## Bos taurus MAP2K6 – Dual specificity mitogen-activated protein kinase kinase 6

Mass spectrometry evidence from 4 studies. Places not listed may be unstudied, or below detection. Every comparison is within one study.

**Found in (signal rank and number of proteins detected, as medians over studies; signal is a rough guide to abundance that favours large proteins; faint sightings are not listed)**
- skeletal muscle [#440 of 940 (1 study)]
- kidney [#2600 of 5200 (1 study)]
- arcuate nucleus [#2700 of 4300 (1 study)]
- anterior pituitary [#2600 of 3800 (1 study)]